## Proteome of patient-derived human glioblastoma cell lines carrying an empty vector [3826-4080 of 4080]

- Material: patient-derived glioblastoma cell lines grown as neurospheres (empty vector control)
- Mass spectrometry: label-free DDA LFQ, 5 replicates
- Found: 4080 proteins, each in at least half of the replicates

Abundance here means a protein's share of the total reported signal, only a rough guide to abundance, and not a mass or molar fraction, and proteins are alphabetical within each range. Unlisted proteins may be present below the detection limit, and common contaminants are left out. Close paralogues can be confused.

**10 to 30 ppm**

- ABR
- ACBD6
- AGFG2
- ANGPTL2
- ARHGAP12
- ARK2N
- ATG12
- BAG2
- BICD2
- C5orf24
- CARS2
- CHAF1B
- CIC
- CMBL
- COIL
- COQ7
- CPD
- CPT1C
- CSNK1G3
- D2HGDH
- DDX49
- DDX51
- DIS3L2
- DNMBP
- DNTTIP2
- DPCD
- DTNA
- EIF4G3
- ELP5
- EPB41L5
- EYA4
- FUCA1
- GATAD1
- GGPS1
- GOLT1B
- GSTT1
- GTF2H4
- HEATR5B
- HMGXB4
- HOMER3
- HS1BP3
- INTS4
- IRAK1
- JMJD6
- KBTBD2
- KCMF1
- KCTD7
- KIFAP3
- LARP4
- LRBA
- LRRC8A
- MAPK10
- MDN1
- MED20
- MED23
- MED6
- MMAA
- MORC2
- MSH3
- MTA3
- MTSS2
- MYD88
- NABP2
- NAPRT
- NBEA
- NCAPH2
- NCKIPSD
- NDUFAF6
- NDUFAF7
- NEDD1
- NEO1
- NME7
- NSD2
- NT5C2
- NUF2
- NXN
- OSBPL2
- PARP2
- PARVB
- PIK3C3
- PIK3R2
- PRAG1
- PRKD2
- PRNP
- PSME3IP1
- RACGAP1
- RAPH1
- RBM15B
- RBPMS
- RDH13
- SETD1A
- SIPA1L2
- SLAIN1
- SLC1A5
- SLC35B2
- SNTB1
- SPECC1
- SPRYD7
- SYNM
- TAB1
- TAF5
- TARS3
- TDP1
- TECPR1
- TMEM209
- TPMT
- TRIOBP
- TRMT11
- TRMT2A
- TUBGCP4
- UBAC1
- UBE3C
- UBR1
- UGGT2
- UQCC6
- URB2
- URI1
- USP32
- UTP14A
- UTP20
- UTP3
- VPS13A
- VPS52
- VWA5A
- WASF3
- WDR43
- WDR70
- ZCRB1
- ZNF451
- ZNG1C/ZNG1A/ZNG1B/…

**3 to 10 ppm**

- AAR2
- AATF
- ACP6
- ADD2
- AFG2B
- AGRN
- ARAP3
- ARMH3
- ASCC2
- BIRC6
- BORCS6
- C17orf75
- CASP8
- CDC27
- CDH6
- CEP97
- CHD2
- CHL1
- CHPF
- COLGALT2
- COMMD1
- DAGLB
- DDA1
- DHX32
- DPH2
- DPYSL4
- DTX3L
- DVL3
- ECD
- ECT2
- EIF4ENIF1
- ELOA
- EPHB4
- ERCC2
- ETV6
- EXOC6B
- FAM210B
- FANCD2
- GALNS
- GALNT7
- GEMIN2
- GFM2
- GGACT
- GLDC
- GMDS
- GTPBP10
- GXYLT1
- HEATR1
- HEATR6
- HSF1
- HTT
- IFIT1
- IFRD1
- ITM2B
- KANK2
- KDM4A
- KDM4B
- KIDINS220
- KIF1B
- KIFC1
- LENG8
- LIN9
- LRCH4
- LRRC41
- LRSAM1
- LTN1
- MAPK8IP3
- METTL13
- MSTO1
- MTMR10
- MTMR9
- NANP
- NOS2
- NRDE2
- ORC2
- OTUD7B
- PAG1
- PARP4
- PIAS2
- PIK3CA
- POLA2
- POLR1B
- POP4
- PPP4R1
- PTCD1
- PTPN9
- PTRH1
- PUM3
- RBM19
- REEP6
- RGS12
- RICTOR
- RNF213
- RNF31
- RP9
- SCAI
- SHOC2
- SIL1
- SIPA1L1
- SLC25A29
- SNX21
- SORL1
- SPRY1
- SRBD1
- TAF9/TAF9B
- TBK1
- THAP11
- TIMELESS
- TLK1
- TMEM132A
- TMF1
- TXNDC15
- TYSND1
- UBE4A
- UCKL1
- USP3
- VAV3
- VLDLR
- VPS37A
- VPS41
- ZCCHC3
- ZFAND2B

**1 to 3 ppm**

- DDHD2
- ROBO1
- SPARCL1